**Danio rerio lsm6, U6 snRNA-associated Sm-like protein LSm6**

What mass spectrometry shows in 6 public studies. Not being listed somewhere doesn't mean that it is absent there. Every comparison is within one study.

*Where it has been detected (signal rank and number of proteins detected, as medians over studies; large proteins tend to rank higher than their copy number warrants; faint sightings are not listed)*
endothelial cells  #750 of 2000 (1 study)
sperm  #1400 of 4700 (1 study)
embryo  #2100 of 7700 (1 study)
atrium  #2200 of 5300 (1 study)
liver  #2300 of 5200 (1 study)
ventricle  #2400 of 5000 (1 study)
PAC2 cells  #3900 of 6400 (1 study)